# Flavobacterium johnsoniae purA, Adenylosuccinate synthetase [A5FHR3]

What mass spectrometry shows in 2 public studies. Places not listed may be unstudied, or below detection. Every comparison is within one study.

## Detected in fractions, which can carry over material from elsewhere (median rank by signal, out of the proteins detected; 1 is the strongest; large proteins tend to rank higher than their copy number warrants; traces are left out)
- cultured cells, soluble fraction: rank 54 of 2400 (1 study)
- cultured cells, culture medium: rank 200 of 1200 (1 study)
- cultured cells, outer membrane: rank 290 of 1800 (1 study)
- cultured cells, membranes: rank 420 of 1800 (1 study)